Title: Cstdc6 – Cystatin domain containing 6 in Mus musculus [L7N257]

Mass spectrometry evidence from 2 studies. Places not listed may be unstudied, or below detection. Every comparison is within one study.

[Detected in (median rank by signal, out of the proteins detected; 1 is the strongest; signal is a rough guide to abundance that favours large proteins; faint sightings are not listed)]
- back skin	no. 920 of 3600 (1 study)
- Hoxb8-derived neutrophils	no. 1000 of 3900 (1 study)

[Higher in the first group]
- RDEB vs wild type, 3-4 weeks old [forepaws of mice]: 3.7× (n=3)
- RDEB vs wild type, 10 weeks old [forepaws of mice]: 21× (n=3)
- day 4 neutrophils vs day 0 progenitors, control cells [neutrophils differentiated from mouse Hoxb8 cells for 4 days vs mouse Hoxb8 cell-derived progenitors, before differentiation]: quantified only in d4 control (n=3)